Human intrahepatic cholangiocarcinoma arising in cirrhotic versus non-cirrhotic liver

Intrahepatic cholangiocarcinomas can develop in an otherwise normal liver or in a cirrhotic liver, scarred by chronic injury. Frozen tumour tissue from patients of each kind was analysed by label-free mass spectrometry to compare the tumours themselves.

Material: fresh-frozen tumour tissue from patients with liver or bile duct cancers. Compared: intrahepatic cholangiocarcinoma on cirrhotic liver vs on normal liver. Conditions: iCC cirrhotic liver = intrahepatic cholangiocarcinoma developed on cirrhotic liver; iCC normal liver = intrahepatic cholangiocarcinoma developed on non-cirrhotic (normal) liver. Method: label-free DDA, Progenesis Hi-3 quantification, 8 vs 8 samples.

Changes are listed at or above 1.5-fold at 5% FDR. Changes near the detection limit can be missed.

Of 4646 proteins compared, 5 were higher and 4 lower in “iCC cirrhotic liver” than in “iCC normal liver”.

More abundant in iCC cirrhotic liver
TCEA3 (Transcription elongation factor A protein 3) [O75764]: 22-fold, 7/7 agree; EVL (Ena/VASP-like protein) [Q9UI08]: 8.7-fold, 8/8 agree; GIMAP5 (GTPase IMAP family member 5) [Q96F15]: 5.2-fold, 8/8 agree; F13A1 (Coagulation factor XIII A chain) [P00488]: 5.1-fold, 8/8 agree; CAPZA2 (F-actin-capping protein subunit alpha-2) [P47755]: 1.7-fold, 8/8 agree.

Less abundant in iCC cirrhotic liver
DNAJA4 (DnaJ homolog subfamily A member 4) [Q8WW22]: 2.8-fold, 8/8 agree; NADK2 (NAD kinase 2, mitochondrial) [Q4G0N4]: 2.3-fold, 8/8 agree; SELENOI (Ethanolaminephosphotransferase 1) [Q9C0D9]: 2-fold, 8/8 agree; VDAC1 (Non-selective voltage-gated ion channel VDAC1) [P21796]: 1.9-fold, 8/8 agree.

Tumours in cirrhotic livers show more TCEA3, EVL, GIMAP5 and coagulation factor XIII A, which is produced by macrophages. Because each group consists of different patients' tumours, the differences may partly reflect tissue composition as well as tumour cells.